pht1 – Histone H2A.Z in Schizosaccharomyces pombe

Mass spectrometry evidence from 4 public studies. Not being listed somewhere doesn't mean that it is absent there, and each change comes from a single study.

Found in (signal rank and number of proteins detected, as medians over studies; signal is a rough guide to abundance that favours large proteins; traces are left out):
* cultured cells: rank 610 of 3600 (1 study)

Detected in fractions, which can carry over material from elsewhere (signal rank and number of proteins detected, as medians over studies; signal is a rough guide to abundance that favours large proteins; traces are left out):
* cultured cells, culture medium: rank 320 of 2800 (1 study)

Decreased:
* phosphate-free medium for 24 h vs before starvation — Schizosaccharomyces pombe whole-cell lysates — 1.6-fold

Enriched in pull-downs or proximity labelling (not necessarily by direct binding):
* GFP-CENP-A (Cnp1) pull-down vs untagged control — anti-GFP pull-downs of MNase-solubilized chromatin from fission yeast cells — 16-fold (n=4)